# Superoxide dismutase [Cu-Zn], chloroplastic (SODCP) in Vitis vinifera [O65199]

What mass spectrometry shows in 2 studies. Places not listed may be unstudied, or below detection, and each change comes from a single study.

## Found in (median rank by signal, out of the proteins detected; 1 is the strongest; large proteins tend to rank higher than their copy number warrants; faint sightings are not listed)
leaf petiole (Vitis vinifera with Grapevine red blotch virus): no. 31 of 4000 (1 study)
leaf petiole: no. 32 of 3900 (1 study)
leaf (Vitis vinifera with Grapevine red blotch virus): no. 54 of 3000 (1 study)
leaf: no. 62 of 2900 (1 study)
young leaf: no. 72 of 2400 (1 study)
young leaf (Vitis vinifera with Grapevine red blotch virus): no. 85 of 2400 (1 study)
berry skin (Vitis vinifera with Vitis labrusca): no. 82 of 820 (1 study)
berry skin: no. 160 of 1000 (1 study)
berry skin (Vitis vinifera with Vitis berlandieri with Vitis riparia): no. 240 of 1000 (1 study)